Fjoh_4787 Saccharopine dehydrogenase in Flavobacterium johnsoniae

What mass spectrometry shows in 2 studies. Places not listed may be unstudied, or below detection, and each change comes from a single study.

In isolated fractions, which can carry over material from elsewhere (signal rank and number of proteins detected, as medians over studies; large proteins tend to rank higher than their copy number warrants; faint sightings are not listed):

• cultured cells, soluble fraction [no. 210 of 2400 (1 study)]
• cultured cells, culture medium [no. 210 of 1200 (1 study)]
• cultured cells, membranes [no. 400 of 1800 (1 study)]
• cultured cells, outer membrane [no. 450 of 1800 (1 study)]